## C4B63_19g29 Vesicle-fusing ATPase, Trypanosoma cruzi

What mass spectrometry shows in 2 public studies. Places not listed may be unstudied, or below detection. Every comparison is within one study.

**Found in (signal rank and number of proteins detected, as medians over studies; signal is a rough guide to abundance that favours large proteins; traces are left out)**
cultured cells (Trypanosoma cruzi with Rattus norvegicus) | rank 1100 of 3100 (1 study)
cultured cells | rank 1100 of 3200 (1 study)
trypomastigotes | rank 1500 of 2300 (1 study)